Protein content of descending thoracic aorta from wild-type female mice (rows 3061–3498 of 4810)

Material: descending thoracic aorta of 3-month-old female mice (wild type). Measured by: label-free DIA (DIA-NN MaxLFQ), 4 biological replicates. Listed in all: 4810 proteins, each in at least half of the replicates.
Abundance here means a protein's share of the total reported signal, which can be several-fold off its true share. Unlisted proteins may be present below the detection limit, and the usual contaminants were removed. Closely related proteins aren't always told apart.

Hydroxymethylglutaryl-CoA synthase, mitochondrial (Hmgcs2): 22 ppm; Protein phosphatase Slingshot homolog 3 (Ssh3): 22 ppm, seen in 3 of 4; E3 ubiquitin-protein ligase HECTD1 (Hectd1): 22 ppm; Thioredoxin-related transmembrane protein 2 (Tmx2): 22 ppm; Splicing factor 3B subunit 5 (Sf3b5): 22 ppm; Low affinity immunoglobulin gamma Fc region receptor II (Fcgr2): 22 ppm; SH3 and PX domain-containing protein 2B (Sh3pxd2b): 22 ppm; Rab5 GDP/GTP exchange factor (Rabgef1): 22 ppm; Dual specificity protein phosphatase 23 (Dusp23): 22 ppm; Tubulin polymerization-promoting protein (Tppp): 22 ppm; ATP-dependent translocase ABCB1 (Abcb1a): 22 ppm; Tyrosine-protein phosphatase non-receptor type 12 (Ptpn12): 22 ppm; Caspase-8 (Casp8): 22 ppm; Protein archease (Zbtb8os): 22 ppm; F-box-like/WD repeat-containing protein TBL1XR1 (Tbl1xr1): 22 ppm; Engulfment and cell motility protein 1 (Elmo1): 22 ppm; Transmembrane emp24 domain-containing protein 1 (Tmed1): 22 ppm; DNA-directed RNA polymerase II subunit RPB2 (Polr2b): 22 ppm; Interferon-inducible double-stranded RNA-dependent protein kinase activator A (Prkra): 22 ppm; Brain acid soluble protein 1 (Basp1): 22 ppm.
Histamine N-methyltransferase (Hnmt): 22 ppm; Aminoacylase-1 (Acy1): 22 ppm; Transportin-3 (Tnpo3): 22 ppm; E3 ubiquitin-protein ligase makorin-2 (Mkrn2): 22 ppm; Cysteine and histidine-rich domain-containing protein 1 (Chordc1): 22 ppm; AP-3 complex subunit sigma-1 (Ap3s1): 22 ppm; Constitutive coactivator of PPAR-gamma-like protein 2 (Fam120c): 22 ppm, seen in 3 of 4; Inter-alpha-trypsin inhibitor heavy chain H3 (Itih3): 22 ppm; Melanoma inhibitory activity protein 2 (Mia2): 22 ppm; DDB1- and CUL4-associated factor 8 (Dcaf8): 22 ppm; T-cell-specific guanine nucleotide triphosphate-binding protein 1 (Tgtp1): 22 ppm, seen in 2 of 4; Tubulin-specific chaperone D (Tbcd): 22 ppm; Mitochondrial Rho GTPase 2 (Rhot2): 22 ppm; Aldehyde dehydrogenase, cytosolic 1 (Aldh1a7): 22 ppm; Formin-binding protein 1 (Fnbp1): 22 ppm; CCR4-NOT transcription complex subunit 2 (Cnot2): 22 ppm; H-2 class II histocompatibility antigen gamma chain (Cd74): 22 ppm; SLAIN motif-containing protein 2 (Slain2): 22 ppm; Etoposide-induced protein 2.4 (Ei24): 22 ppm; E3 ubiquitin/ISG15 ligase TRIM25 (Trim25): 22 ppm.
Vesicle transport protein SEC20 (Bnip1): 22 ppm; BCL2/adenovirus E1B 19 kDa protein-interacting protein 3-like (Bnip3l): 22 ppm; Isoform of Q9D7A6, Signal recognition particle 19 kDa protein (Srp19): 22 ppm; Isoamyl acetate-hydrolyzing esterase 1 homolog (Iah1): 22 ppm; Complement component C8 alpha chain (C8a): 22 ppm, seen in 3 of 4; Casein kinase I isoform delta (Csnk1d): 22 ppm; cAMP-dependent protein kinase inhibitor gamma (Pkig): 22 ppm; Serine/threonine-protein kinase A-Raf (Araf): 22 ppm; Sushi repeat-containing protein SRPX2 (Srpx2): 22 ppm; Kinesin-like protein KIF13A (Kif13a): 22 ppm; Probable carboxypeptidase X1 (Cpxm1): 22 ppm, seen in 3 of 4; Polyadenylate-binding protein-interacting protein 1 (Paip1): 22 ppm; Tumor necrosis factor alpha-induced protein 8 (Tnfaip8): 22 ppm; Transcriptional repressor p66-beta (Gatad2b): 22 ppm; Isoform of Q91W34, Protein BC017158 (BC017158): 22 ppm; Peroxisomal carnitine O-octanoyltransferase (Crot): 22 ppm; RAC-beta serine/threonine-protein kinase (Akt2): 22 ppm; E3 ubiquitin-protein ligase BRE1A (Rnf20): 22 ppm; Laminin subunit alpha-5 (Lama5): 21 ppm; Gephyrin (Gphn): 21 ppm.
Zinc finger CCCH-type antiviral protein 1 (Zc3hav1): 21 ppm; Septin-10 (Septin10): 21 ppm; AFG1-like ATPase (Afg1l): 21 ppm; Mitochondrial coenzyme A transporter SLC25A42 (Slc25a42): 21 ppm; Coiled-coil domain-containing protein 69 (Ccdc69): 21 ppm, seen in 3 of 4; Lysosomal acid lipase/cholesteryl ester hydrolase (Lipa): 21 ppm, seen in 3 of 4; Bifunctional polynucleotide phosphatase/kinase (Pnkp): 21 ppm; Peroxisomal coenzyme A diphosphatase NUDT7 (Nudt7): 21 ppm; Rho guanine nucleotide exchange factor 17 (Arhgef17): 21 ppm; U4/U6.U5 tri-snRNP-associated protein 1 (Sart1): 21 ppm; Mitochondrial import inner membrane translocase subunit Tim21 (Timm21): 21 ppm; Interferon regulatory factor 2-binding protein 2 (Irf2bp2): 21 ppm; Choline dehydrogenase, mitochondrial (Chdh): 21 ppm; Serine/threonine-protein kinase N1 (Pkn1): 21 ppm; Zinc finger protein 512 (Znf512): 21 ppm; Tyrosine-protein kinase CSK (Csk): 21 ppm; Ras-related protein Rap-2b (Rap2b): 21 ppm; Isoform of E9PWR4, Dip2c protein (Dip2c): 21 ppm; IQ motif and SEC7 domain-containing protein 1 (Iqsec1): 21 ppm; Active breakpoint cluster region-related protein (Abr): 21 ppm.
SPRY domain-containing protein 7 (Spryd7): 21 ppm; Kinectin (Ktn1): 21 ppm; Gap junction alpha-1 protein (Gja1): 21 ppm; Iron-sulfur cluster assembly 1 homolog, mitochondrial (Isca1): 21 ppm; Signal peptide, CUB and EGF-like domain-containing protein 3 (Scube3): 21 ppm; Tropomodulin-1 (Tmod1): 21 ppm; von Willebrand factor A domain-containing protein 1 (Vwa1): 21 ppm; Ubiquitin-like protein 3 (Ubl3): 21 ppm; Immunity-related GTPase family M protein 3 (Igtp): 21 ppm; NADPH oxidase 2 (Cybb): 21 ppm; Tetraspanin-7 (Tspan7): 21 ppm; Dipeptidyl peptidase 4 (Dpp4): 21 ppm; Cleavage and polyadenylation specificity factor subunit 7 (Cpsf7): 21 ppm; Phosphatidate phosphatase LPIN1 (Lpin1): 21 ppm; Zinc fingers and homeoboxes protein 2 (Zhx2): 21 ppm; Synapse-associated protein 1 (Syap1): 21 ppm; Fibronectin type-III domain-containing protein 3A (Fndc3a): 21 ppm; NAD kinase 2, mitochondrial (Nadk2): 21 ppm; Nuclear factor NF-kappa-B p105 subunit (Nfkb1): 21 ppm; Actin nucleation-promoting factor WASL (Wasl): 21 ppm.
Cyclin-dependent kinase 5 (Cdk5): 21 ppm; L-2-hydroxyglutarate dehydrogenase, mitochondrial (L2hgdh): 21 ppm; Zinc finger CCHC domain-containing protein 8 (Zcchc8): 21 ppm; Fragile X messenger ribonucleoprotein 1 (Fmr1): 21 ppm; Lysine-specific demethylase PHF2 (Phf2): 21 ppm; U4/U6 small nuclear ribonucleoprotein Prp4 (Prpf4): 21 ppm; Small nuclear ribonucleoprotein F (Snrpf): 21 ppm; Glycylpeptide N-tetradecanoyltransferase 2 (Nmt2): 21 ppm; Isoform of Q8BWQ6, Protein 9030624J02Rik (9030624J02Rik): 21 ppm; Caskin-2 (Caskin2): 21 ppm; COUP transcription factor 2 (Nr2f2): 21 ppm; ATP-dependent RNA helicase DDX19A (Ddx19a): 21 ppm; Uteroglobin (Scgb1a1): 21 ppm; Anoctamin-10 (Ano10): 21 ppm; Protein Igkv1-133 (Igkv1-133): 21 ppm, seen in 3 of 4; Ubiquitin-like modifier-activating enzyme 6 (Uba6): 21 ppm; Protein arginine methyltransferase NDUFAF7, mitochondrial (Ndufaf7): 21 ppm; Ubiquitin-like modifier-activating enzyme 7 (Uba7): 21 ppm; Large ribosomal subunit protein uL18m (Mrpl18): 21 ppm, seen in 3 of 4; Vacuolar protein sorting-associated protein 45 (Vps45): 21 ppm.
Transmembrane protein 245 (Tmem245): 21 ppm; 5'-AMP-activated protein kinase subunit beta-1 (Prkab1): 21 ppm; Golgi SNAP receptor complex member 1 (Gosr1): 21 ppm, seen in 3 of 4; 3-ketodihydrosphingosine reductase (Kdsr): 21 ppm; Trafficking protein particle complex subunit 12 (Trappc12): 21 ppm; Leucine-rich repeat flightless-interacting protein 2 (Lrrfip2): 21 ppm; BRI3-binding protein (Bri3bp): 21 ppm; Protein-lysine N-trimethyltransferase SMYD5 (Smyd5): 21 ppm; Gamma-2-syntrophin (Sntg2): 21 ppm; DNA repair protein SWI5 homolog (Swi5): 21 ppm; Cell division cycle protein 23 homolog (Cdc23): 21 ppm; Protoporphyrinogen oxidase (Ppox): 21 ppm; BET1-like protein (Bet1l): 21 ppm; Cold-inducible RNA-binding protein (Cirbp): 21 ppm; Multiple coagulation factor deficiency protein 2 homolog (Mcfd2): 21 ppm, seen in 3 of 4; ADAMTS-like protein 4 (Adamtsl4): 21 ppm; Complement factor I (Cfi): 21 ppm; Exosome complex component RRP46 (Exosc5): 21 ppm; Survival of motor neuron-related-splicing factor 30 (Smndc1): 21 ppm; DnaJ homolog subfamily B member 5 (Dnajb5): 21 ppm, seen in 3 of 4.
Deubiquitinase OTUD6B (Otud6b): 21 ppm; DnaJ homolog subfamily C member 7 (Dnajc7): 21 ppm; Haloacid dehalogenase-like hydrolase domain-containing protein 3 (Hdhd3): 21 ppm; Protein wntless homolog (Wls): 20 ppm; Protein FAM98A (Fam98a): 20 ppm; Latent-transforming growth factor beta-binding protein 2 (Ltbp2): 20 ppm; Myosin light chain 4 (Myl4): 20 ppm, seen in 3 of 4; Probable leucine--tRNA ligase, mitochondrial (Lars2): 20 ppm; FYVE and coiled-coil domain-containing protein 1 (Fyco1): 20 ppm; Nuclear pore complex protein Nup160 (Nup160): 20 ppm; DDRGK domain-containing protein 1 (Ddrgk1): 20 ppm; Peroxisomal 2,4-dienoyl-CoA reductase [(3E)-enoyl-CoA-producing] (Decr2): 20 ppm, seen in 3 of 4; DCC-interacting protein 13-beta (Appl2): 20 ppm; ER membrane protein complex subunit 10 (Emc10): 20 ppm; Serine/threonine-protein kinase 25 (Stk25): 20 ppm; Tapasin-related protein (Tapbpl): 20 ppm; Ubiquitin carboxyl-terminal hydrolase isozyme L5 (Uchl5): 20 ppm; Nuclear pore complex protein Nup54 (Nup54): 20 ppm; ADP-ribosylhydrolase ARH1 (Adprh): 20 ppm; Transcobalamin-2 (Tcn2): 20 ppm.
ADAMTS-like 5, isoform CRA_c (Adamtsl5): 20 ppm; Collagen alpha-2(V) chain (Col5a2): 20 ppm; N-acylethanolamine-hydrolyzing acid amidase (Naaa): 20 ppm; Protein LSM12 (Lsm12): 20 ppm; Enoyl-CoA hydratase domain-containing protein 2, mitochondrial (Echdc2): 20 ppm, seen in 3 of 4; Cytokine-like nuclear factor N-PAC (Glyr1): 20 ppm; Cathepsin S (Ctss): 20 ppm, seen in 3 of 4; Conserved oligomeric Golgi complex subunit 5 (Cog5): 20 ppm; Tetratricopeptide repeat protein 1 (Ttc1): 20 ppm; Transformer-2 protein homolog alpha (Tra2a): 20 ppm; Procollagen-lysine,2-oxoglutarate 5-dioxygenase 2 (Plod2): 20 ppm; TBC1 domain family member 10A (Tbc1d10a): 20 ppm; Dephospho-CoA kinase domain-containing protein (Dcakd): 20 ppm; ADP-ribosylation factor-binding protein GGA2 (Gga2): 20 ppm; Interleukin-6 receptor subunit beta (Il6st): 20 ppm; Nuclear pore complex protein Nup107 (Nup107): 20 ppm; Mannosyl-oligosaccharide 1,2-alpha-mannosidase IA (Man1a1): 20 ppm; WASH complex subunit 3 (Washc3): 20 ppm; Large ribosomal subunit protein mL37 (Mrpl37): 20 ppm; Signal recognition particle receptor subunit alpha (Srpra): 20 ppm.
WASH complex subunit 4 (Washc4): 20 ppm; Elongation factor-like GTPase 1 (Efl1): 20 ppm; Plexin-A4 (Plxna4): 20 ppm; Alpha-(1,6)-fucosyltransferase (Fut8): 20 ppm; Tudor-interacting repair regulator protein (Nudt16l1): 20 ppm; Scavenger receptor class A member 3 (Scara3): 20 ppm; Keratin, type I cytoskeletal 19 (Krt19): 20 ppm; Spermatogenesis-defective protein 39 homolog (Vipas39): 20 ppm; Isoform of Q63ZW6, Protein Col4a5 (Col4a5): 20 ppm; H/ACA ribonucleoprotein complex subunit 1 (Gar1): 20 ppm; Mitochondrial inner membrane protein Mpv17 (Mpv17): 20 ppm; Exocyst complex component 1 (Exoc1): 20 ppm; B-cell receptor-associated protein 29 (Bcap29): 20 ppm; Gap junction alpha-5 protein (Gja5): 20 ppm; Growth hormone-inducible transmembrane protein (Ghitm): 20 ppm; Importin-4 (Ipo4): 20 ppm; EARP and GARP complex-interacting protein 1 (Eipr1): 20 ppm; Thiopurine S-methyltransferase (Tpmt): 20 ppm; THO complex subunit 2 (Thoc2): 20 ppm; N-acylglucosamine 2-epimerase (Renbp): 20 ppm.
Exosome complex exonuclease RRP44 (Dis3): 20 ppm; Leukemia inhibitory factor receptor (Lifr): 20 ppm, seen in 3 of 4; Oxygen-dependent coproporphyrinogen-III oxidase, mitochondrial (Cpox): 20 ppm; Dual E2 ubiquitin-conjugating enzyme/E3 ubiquitin-protein ligase BIRC6 (Birc6): 20 ppm; Di-N-acetylchitobiase (Ctbs): 20 ppm; TBC1 domain family member 17 (Tbc1d17): 20 ppm; Protein VAC14 homolog (Vac14): 20 ppm; cAMP-dependent protein kinase catalytic subunit beta (Prkacb): 20 ppm; Transcription and mRNA export factor ENY2 (Eny2): 20 ppm, seen in 3 of 4; Nuclear pore complex protein Nup133 (Nup133): 20 ppm; Polyunsaturated fatty acid 5-lipoxygenase (Alox5): 20 ppm; Ubiquitin-associated domain-containing protein 2 (Ubac2): 20 ppm; Pre-mRNA-splicing factor SYF2 (Syf2): 20 ppm, seen in 3 of 4; 5'-3' exoribonuclease 1 (Xrn1): 20 ppm; E3 ubiquitin-protein ligase RNF14 (Rnf14): 20 ppm; Palmitoyl-protein thioesterase ABHD10, mitochondrial (Abhd10): 20 ppm; Pirin (Pir): 20 ppm; Probable D-lactate dehydrogenase, mitochondrial (Ldhd): 20 ppm; CCHC-type zinc finger nucleic acid binding protein (Cnbp): 20 ppm; Nuclear inhibitor of protein phosphatase 1 (Ppp1r8): 20 ppm.
Beta-adrenergic receptor kinase 1 (Grk2): 19 ppm; Glutathione hydrolase 5 proenzyme (Ggt5): 19 ppm; COMM domain-containing protein 9 (Commd9): 19 ppm; MCG18410, isoform CRA_a (Ddx23): 19 ppm; Endoplasmic reticulum protein SC65 (P3h4): 19 ppm; Choline/ethanolamine kinase (Chkb): 19 ppm; Protein Trip11 (Trip11): 19 ppm; TBC1 domain family member 15 (Tbc1d15): 19 ppm; Superkiller complex protein 3 (Skic3): 19 ppm; Glucosamine-6-phosphate deaminase 1 (Gnpda1): 19 ppm; Ras-related protein Rab-24 (Rab24): 19 ppm; Septin-4 (Septin4): 19 ppm; Antiviral innate immune response receptor RIG-I (Rigi): 19 ppm; Mitochondrial inner membrane protein OXA1L (Oxa1l): 19 ppm; Rab3 GTPase-activating protein catalytic subunit (Rab3gap1): 19 ppm; CDK5 regulatory subunit-associated protein 3 (Cdk5rap3): 19 ppm; Structural maintenance of chromosomes flexible hinge domain-containing protein 1 (Smchd1): 19 ppm; Aldehyde oxidase 1 (Aox1): 19 ppm; UBX domain-containing protein 7 (Ubxn7): 19 ppm; Coiled-coil domain-containing protein 9 (Ccdc9): 19 ppm.
Raftlin (Rftn1): 19 ppm; Kinesin light chain 2 (Klc2): 19 ppm; Ran-binding protein 3 (Ranbp3): 19 ppm; WD repeat-containing protein 13 (Wdr13): 19 ppm; ATP-dependent RNA helicase DHX29 (Dhx29): 19 ppm; Phosphoinositide 3-kinase regulatory subunit 4 (Pik3r4): 19 ppm; Protein kinase C alpha type (Prkca): 19 ppm; Dipeptidyl peptidase 9 (Dpp9): 19 ppm; DBIRD complex subunit ZNF326 (Znf326): 19 ppm; Lysyl oxidase homolog 3 (Loxl3): 19 ppm; Quinone oxidoreductase-like protein 1 (Cryzl1): 19 ppm; Alpha-1,2-mannosyltransferase ALG9 (Alg9): 19 ppm; Thioredoxin-interacting protein (Txnip): 19 ppm; WD repeat domain phosphoinositide-interacting protein 4 (Wdr45): 19 ppm; Pinin (Pnn): 19 ppm; Signal recognition particle 9 kDa protein (Srp9): 19 ppm; ATP-binding cassette sub-family F member 2 (Abcf2): 19 ppm; Rabankyrin-5 (Ankfy1): 19 ppm; Immunity-related GTPase family Q protein (Irgq): 19 ppm; Coiled-coil domain-containing protein 102A (Ccdc102a): 19 ppm.
Protein argonaute-3 (Ago3): 19 ppm; Small ribosomal subunit protein mS35 (Mrps35): 19 ppm; Ubiquitin-conjugating enzyme E2 H (Ube2h): 19 ppm; Malonyl-CoA decarboxylase, mitochondrial (Mlycd): 19 ppm; Unconventional myosin-VI (Myo6): 19 ppm; Cohesin subunit SA-2 (Stag2): 19 ppm; Nuclear pore complex protein Nup153 (Nup153): 19 ppm; Interferon regulatory factor 3 (Irf3): 19 ppm; Protein S100-A9 (S100a9): 19 ppm; Large ribosomal subunit protein mL39 (Mrpl39): 19 ppm; Leucine-rich repeat-containing protein 17 (Lrrc17): 19 ppm, seen in 3 of 4; ATP-dependent zinc metalloprotease YME1L1 (Yme1l1): 19 ppm; mRNA cap guanine-N(7) methyltransferase (Rnmt): 19 ppm; Malonyl-CoA-acyl carrier protein transacylase, mitochondrial (Mcat): 19 ppm; Phosphoethanolamine/phosphocholine phosphatase (Phospho1): 19 ppm; Iron-sulfur cluster co-chaperone protein HscB (Hscb): 19 ppm; Vacuolar fusion protein CCZ1 homolog (Ccz1): 19 ppm; Arf-GAP with SH3 domain, ANK repeat and PH domain-containing protein 1 (Asap1): 19 ppm; A-kinase anchor protein 1, mitochondrial (Akap1): 19 ppm; 1-phosphatidylinositol 4,5-bisphosphate phosphodiesterase gamma-1 (Plcg1): 19 ppm.
Receptor-type tyrosine-protein phosphatase mu (Ptprm): 19 ppm; Ataxin-2 (Atxn2): 19 ppm; V-type proton ATPase subunit H (Atp6v1h): 19 ppm; Serine/threonine-protein kinase D2 (Prkd2): 19 ppm; CTP synthase 2 (Ctps2): 19 ppm; Frataxin, mitochondrial (Fxn): 19 ppm; Immunoglobulin J chain (Jchain): 19 ppm; Protein SON (Son): 19 ppm; Exocyst complex component 4 (Exoc4): 19 ppm; Serine/threonine-protein phosphatase 4 catalytic subunit (Ppp4c): 19 ppm; Regulation of nuclear pre-mRNA domain-containing protein 1B (Rprd1b): 19 ppm; RNA polymerase II-associated factor 1 homolog (Paf1): 19 ppm, seen in 3 of 4; Arylsulfatase B (Arsb): 18 ppm; Secernin-3 (Scrn3): 18 ppm; Mannose-P-dolichol utilization defect 1 protein (Mpdu1): 18 ppm; Thioredoxin-like protein 4A (Txnl4a): 18 ppm; Bis(5'-nucleosyl)-tetraphosphatase [asymmetrical] (Nudt2): 18 ppm; Nuclear autoantigenic sperm protein (Nasp): 18 ppm; Microtubule-associated protein 1 light chain 3 alpha (Map1lc3a): 18 ppm; Mitochondrial thiamine pyrophosphate carrier (Slc25a19): 18 ppm.
Probable cytosolic iron-sulfur protein assembly protein CIAO1 (Ciao1): 18 ppm; Plakophilin-4 (Pkp4): 18 ppm; Selenoprotein H (Selenoh): 18 ppm; Trimeric intracellular cation channel type B (Tmem38b): 18 ppm; Growth arrest-specific protein 6 (Gas6): 18 ppm; Alpha-amylase 1 (Amy1): 18 ppm; Glycogen [starch] synthase, muscle (Gys1): 18 ppm; Acyl-CoA dehydrogenase family member 11 (Acad11): 18 ppm; Choline transporter-like protein 1 (Slc44a1): 18 ppm; Ras-related protein Rap-2a (Rap2a): 18 ppm; Rho guanine nucleotide exchange factor 10 (Arhgef10): 18 ppm; Solute carrier family 2, facilitated glucose transporter member 1 (Slc2a1): 18 ppm, seen in 3 of 4; Intermembrane lipid transfer protein VPS13A (Vps13a): 18 ppm; Exocyst complex component 5 (Exoc5): 18 ppm; Receptor-type tyrosine-protein phosphatase delta (Ptprd): 18 ppm; Lipid droplet-regulating VLDL assembly factor AUP1 (Aup1): 18 ppm; Double-stranded RNA-specific editase 1 (Adarb1): 18 ppm; m-AAA protease-interacting protein 1, mitochondrial (Maip1): 18 ppm; Serine/threonine-protein phosphatase 4 regulatory subunit 3A (Ppp4r3a): 18 ppm; Angiopoietin-1 receptor (Tek): 18 ppm.
Synaptojanin-1 (Synj1): 18 ppm; Coiled-coil domain-containing protein 80 (Ccdc80): 18 ppm; Double-stranded RNA-binding protein Staufen homolog 1 (Stau1): 18 ppm; Ras GTPase-activating protein 3 (Rasa3): 18 ppm; Zinc finger CCCH domain-containing protein 14 (Zc3h14): 18 ppm; Small ribosomal subunit protein bS1m (Mrps28): 18 ppm; Protein MON2 homolog (Mon2): 18 ppm; GA-binding protein alpha chain (Gabpa): 18 ppm; TSC22 domain family protein 4 (Tsc22d4): 18 ppm; N-alpha-acetyltransferase 15, NatA auxiliary subunit (Naa15): 18 ppm; Tyrosine-protein kinase receptor UFO (Axl): 18 ppm; WD repeat-containing protein 82 (Wdr82): 18 ppm; Mothers against decapentaplegic homolog 4 (Smad4): 18 ppm; Casein kinase I isoform alpha (Csnk1a1): 18 ppm; A-kinase anchor protein 8-like (Akap8l): 18 ppm; Ubiquitin conjugation factor E4 B (Ube4b): 18 ppm; Inositol 1,4,5-trisphosphate-gated calcium channel ITPR2 (Itpr2): 18 ppm; Metal transporter CNNM3 (Cnnm3): 18 ppm; Beta-1,3-glucosyltransferase (B3glct): 18 ppm; Olfactomedin-like protein 3 (Olfml3): 18 ppm.
Sphingomyelin phosphodiesterase 3 (Smpd3): 18 ppm; Caspase recruitment domain-containing protein 19 (Card19): 18 ppm; Protein MIX23 (Mix23): 18 ppm; Guanylate-binding protein 7 (Gbp7): 18 ppm; Vacuolar protein sorting-associated protein 16 homolog (Vps16): 18 ppm; Selenoprotein P (Selenop): 18 ppm; Inactive C-alpha-formylglycine-generating enzyme 2 (Sumf2): 18 ppm; UDP-N-acetylhexosamine pyrophosphorylase (Uap1): 18 ppm; Small EDRK-rich factor 2 (Serf2): 18 ppm; Peptidyl-prolyl cis-trans isomerase E (Ppie): 18 ppm; Oxysterol-binding protein-related protein 2 (Osbpl2): 18 ppm; Large neutral amino acids transporter small subunit 1 (Slc7a5): 18 ppm; Eukaryotic elongation factor 2 kinase (Eef2k): 18 ppm; Antigen peptide transporter 2 (Tap2): 18 ppm, seen in 3 of 4; Biorientation of chromosomes in cell division protein 1 (Bod1): 18 ppm; Thymidylate kinase (Dtymk): 18 ppm; RILP-like protein 1 (Rilpl1): 18 ppm; SRSF protein kinase 2 (Srpk2): 18 ppm; Protein Dnajc13 (Dnajc13): 18 ppm; Small ribosomal subunit protein mS39 (Ptcd3): 18 ppm.
MOB-like protein phocein (Mob4): 18 ppm; Centrosomal protein of 170 kDa (Cep170): 18 ppm; Forkhead box protein K1 (Foxk1): 18 ppm; DCN1-like protein 1 (Dcun1d1): 18 ppm; Coatomer subunit gamma-2 (Copg2): 18 ppm; E3 ubiquitin-protein ligase RING2 (Rnf2): 18 ppm; RING finger protein 214 (Rnf214): 18 ppm; Autophagy-related protein 16-1 (Atg16l1): 18 ppm; Calcium homeostasis endoplasmic reticulum protein (Cherp): 17 ppm; Nucleolar RNA helicase 2 (Ddx21): 17 ppm; Platelet-derived growth factor receptor alpha (Pdgfra): 17 ppm; Interferon-induced very large GTPase 1 (Gvin1): 17 ppm; Protein phosphatase 1F (Ppm1f): 17 ppm; Importin subunit alpha-4 (Kpna3): 17 ppm; Hereditary hemochromatosis protein homolog (Hfe): 17 ppm; 1-phosphatidylinositol 4,5-bisphosphate phosphodiesterase beta-1 (Plcb1): 17 ppm; Serine/threonine-protein kinase mTOR (Mtor): 17 ppm; Golgin subfamily A member 4 (Golga4): 17 ppm; G-protein-signaling modulator 1 (Gpsm1): 17 ppm; Inverted formin-2 (Inf2): 17 ppm.
Microtubule-associated protein RP/EB family member 2 (Mapre2): 17 ppm; Ppfia1 protein (Ppfia1): 17 ppm; Ras-like protein family member 12 (Rasl12): 17 ppm; Vasoactive intestinal polypeptide receptor 2 (Vipr2): 17 ppm; Mitochondrial outer membrane protein SLC25A46 (Slc25a46): 17 ppm; Exosome complex component 10 (Exosc10): 17 ppm; Angiogenin (Ang): 17 ppm; Exocyst complex component 7 (Exoc7): 17 ppm; Protein IWS1 homolog (Iws1): 17 ppm; CREB-regulated transcription coactivator 3 (Crtc3): 17 ppm; Lysosomal acid phosphatase (Acp2): 17 ppm; NADH dehydrogenase [ubiquinone] 1 alpha subcomplex assembly factor 3 (Ndufaf3): 17 ppm, seen in 3 of 4; Glutamine--fructose-6-phosphate aminotransferase [isomerizing] 2 (Gfpt2): 17 ppm; Leucine-rich repeat protein SHOC-2 (Shoc2): 17 ppm; Amyloid beta precursor like protein 2 (Aplp2): 17 ppm; ADP-sugar pyrophosphatase (Nudt5): 17 ppm, seen in 3 of 4; Death-associated protein kinase 2 (Dapk2): 17 ppm; Protein argonaute-1 (Ago1): 17 ppm; Probable E3 ubiquitin-protein ligase HERC4 (Herc4): 17 ppm; Cohesin subunit SA-1 (Stag1): 17 ppm.
CD2 antigen cytoplasmic tail-binding protein 2 (Cd2bp2): 17 ppm; COMM domain-containing protein 7 (Commd7): 17 ppm; Protein bicaudal D homolog 2 (Bicd2): 17 ppm; FAD synthase (Flad1): 17 ppm; Importin subunit alpha-7 (Kpna6): 17 ppm; Sodium/hydrogen exchanger 9 (Slc9a9): 17 ppm; Exportin-7 (Xpo7): 17 ppm; NADH dehydrogenase [ubiquinone] 1 alpha subcomplex subunit 4-like 2 (Ndufa4l2): 17 ppm; Gamma-aminobutyric acid receptor-associated protein (Gabarap): 17 ppm; DNA-directed RNA polymerase II subunit RPB7 (Polr2g): 17 ppm; DnaJ homolog subfamily C member 5 (Dnajc5): 17 ppm; Glutathione S-transferase A3 (Gsta3): 17 ppm; Gamma-glutamyl hydrolase (Ggh): 17 ppm, seen in 3 of 4; Retinol dehydrogenase 14 (Rdh14): 17 ppm; Astrotactin-2 (Astn2): 17 ppm, seen in 2 of 4; Ras-related protein Rab-32 (Rab32): 17 ppm; FERM domain-containing protein 8 (Frmd8): 17 ppm; Protein farnesyltransferase/geranylgeranyltransferase type-1 subunit alpha (Fnta): 17 ppm; Mitochondrial calcium uniporter regulator 1 (Mcur1): 17 ppm; 1-acyl-sn-glycerol-3-phosphate acyltransferase alpha (Agpat1): 17 ppm, seen in 3 of 4.
Microfibrillar-associated protein 1 (Mfap1): 17 ppm; CDKN2A-interacting protein (Cdkn2aip): 17 ppm; Antigen peptide transporter 1 (Tap1): 17 ppm; Peptidyl-prolyl cis-trans isomerase FKBP11 (Fkbp11): 17 ppm; Translation initiation factor eIF2B subunit epsilon (Eif2b5): 17 ppm; Sortilin-related receptor (Sorl1): 17 ppm; Striated muscle-specific serine/threonine-protein kinase (Speg): 17 ppm; Lanosterol 14-alpha demethylase (Cyp51a1): 17 ppm, seen in 3 of 4; Trafficking protein particle complex subunit 1 (Trappc1): 17 ppm; Large ribosomal subunit protein uL24m (Mrpl24): 17 ppm; Leucine carboxyl methyltransferase 1 (Lcmt1): 17 ppm; Erbin (Erbin): 17 ppm; Protein Srsf11 (Srsf11): 17 ppm; Cleavage and polyadenylation specificity factor subunit 2 (Cpsf2): 17 ppm; Nucleoporin p58/p45 (Nup58): 17 ppm; Ubiquitin carboxyl-terminal hydrolase 47 (Usp47): 17 ppm; D-aminoacyl-tRNA deacylase 2 (Dtd2): 17 ppm; H-2 class II histocompatibility antigen, A-B alpha chain (H2-Aa): 17 ppm.